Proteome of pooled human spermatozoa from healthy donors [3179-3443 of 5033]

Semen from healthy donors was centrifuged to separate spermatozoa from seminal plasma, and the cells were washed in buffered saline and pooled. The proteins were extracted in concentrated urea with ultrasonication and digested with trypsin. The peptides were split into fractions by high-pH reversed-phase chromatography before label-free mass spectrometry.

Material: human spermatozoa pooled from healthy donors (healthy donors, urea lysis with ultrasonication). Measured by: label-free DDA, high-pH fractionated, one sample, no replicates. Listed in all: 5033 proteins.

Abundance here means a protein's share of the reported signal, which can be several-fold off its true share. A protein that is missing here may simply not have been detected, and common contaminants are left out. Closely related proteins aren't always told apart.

Gene name,Amount (ppm)
AUH,12
KIFC3,12
ARMCX3,12
PFDN6,12
PSMG2,12
CFAP54,12
GAN,12
EPPK1,12
URM1,12
HMGCS2,12
FDXR,12
GGACT,12
ZMYND10,12
LNPEP,12
TEX47,12
TEX264,12
RNASET2,12
SCYL2,12
IRS2,11
REPS1,11
BANF2,11
ARFGAP1,11
STRN4,11
CPVL,11
SMAP1,11
NDUFB8,11
VPS37A,11
TSPO,11
ANO10,11
GIT2,11
NBEA,11
MAN2B1,11
MAIP1,11
IFT20,11
TRAPPC4,11
SLC30A1,11
ZNHIT2,11
GOPC,11
HK2,11
SIAE,11
PIP4K2A,11
IFIT5,11
RAB3IP,11
NIPSNAP1,11
GFER,11
IDUA,11
NDUFAF2,11
CDC16,11
IQCF1,11
PTPRF,11
CLEC16A,11
RPL38,11
PPFIA1,11
DLGAP4,11
B4GALT1,11
UBE2R2,11
QPCT,11
FAM161A,11
TIMM9,11
AMN1,11
PDILT,11
MEMO1,11
RPL34,11
GCFC2,11
SH3BGRL2,11
BMP1,11
LIPA,11
TENT5C,11
MBOAT2,11
METTL13,11
AGO1,11
CDC42BPA,11
CD44,11
CCDC116,11
TBCK,11
CAMK2G,11
NCK1,11
TCAF2,11
PHAF1,11
SRSF2,11
BOD1L2,11
ACSL5,11
CDIPT,11
TMCO2,11
TBC1D16,11
SPATA31D1,11
SEC24B,11
CFAP46,11
CLASP2,11
AFG2A,11
COG1,11
SLC22A23,11
PPOX,11
WIPI1,11
ANKEF1,11
DNAJA3,11
WDFY3,11
IPO8,11
OSBPL1A,11
EFCAB2,11
NUP43,11
UBE3B,11
SEC14L1,11
ACSF2,11
CLXN,11
NCALD,11
CTSZ,11
SLC25A14,11
SLC44A5,11
TMEM11,11
CRISPLD1,10
KDSR,10
MOB2,10
NAALADL2,10
MINDY3,10
WDR87,10
LZIC,10
LASP1,10
COBLL1,10
ATL1,10
TMX2,10
KIF1C,10
LMO7,10
RPL26,10
MAEA,10
RPL36AL/RPL36A,10
ADPRS,10
ETNK2,10
EIF3G,10
MKLN1,10
PEX16,10
IVNS1ABP,10
TMEM89,10
CERK,10
C1GALT1C1,10
IRAK1,10
SRPK1,10
CYB5R1,10
PPAT,10
ZC3H7A,10
LEMD2,10
SNX4,10
PREX1,10
GLMN,10
TDP2,10
TIGAR,10
PFDN5,10
P2RX4,10
PIGT,10
APOBEC3F/APOBEC3D,10
PI15,10
AFTPH,10
OSBPL6,10
GPRC5C,10
FIS1,10
PRSS54,10
DOLPP1,10
BCAR1,10
FERMT2,10
MTMR3,10
TOR1B,10
UBE2Q1,10
SORL1,10
TXNDC9,10
IQCA1,10
WWC3,10
NCDN,10
RABIF,10
SMG1,10
GSK3A,10
C7orf25,10
SAAL1,10
WDR48,10
UBL5,10
MINPP1,10
PEX14,10
DIS3L2,10
CCDC83,10
SIK3,10
ADPGK,9.9
ARFIP2,9.9
GPN1,9.9
SELENOP,9.9
KIF2A,9.9
PPM1G,9.9
CATSPERG,9.9
SASH1,9.9
RBP7,9.9
FAM241A,9.9
LRRK2,9.9
SNAPIN,9.9
PPM1E,9.9
CTAGE4/CTAGE8/CTAGE9/…,9.9
EMC3,9.9
JMJD4,9.9
MECR,9.9
WDR59,9.9
MT-CYB,9.8
YBX2,9.8
TTN,9.8
CRLF3,9.8
SMIM24,9.8
PLGRKT,9.8
DDX20,9.8
PRSS23,9.8
AAGAB,9.8
SYVN1,9.8
PPP2R5C,9.8
SERINC5,9.8
CC2D1B,9.8
CUL4B,9.8
FBXO21,9.7
RND2,9.7
NAA50,9.7
USP8,9.7
NBEAL2,9.7
PGAP6,9.7
KLHL11,9.7
DNAJC10,9.7
MAP2K6,9.7
RASSF2,9.7
STKLD1,9.7
SQOR,9.7
ALG6,9.7
COG8,9.7
KIAA2013,9.7
DHRS11,9.6
SEMA3F,9.6
TOR1AIP2,9.6
MOCS2,9.6
FHIP2A,9.6
CRIP1,9.6
TARS3,9.6
SDSL,9.6
CANT1,9.6
CYP4F8,9.6
TAX1BP3,9.5
DDX3Y,9.5
SNX17,9.5
NDUFA11,9.5
TBC1D7,9.5
SPPL2B,9.4
N4BP1,9.4
SNAP29,9.4
RPS24,9.4
ECHDC1,9.4
NCKIPSD,9.4
ELAVL1,9.4
BCAM,9.4
KLHL26,9.4
GOLPH3,9.4
YIPF6,9.4
ATP6V1E2,9.4
CCDC42,9.4
TGOLN2,9.4
DLEC1,9.3
CAMK4,9.3
VWA5B2,9.3
RMND5A,9.3
CSAD,9.3
IREB2,9.3
SIRT2,9.3
CFAP184,9.3
CFAP95,9.3
SORBS3,9.3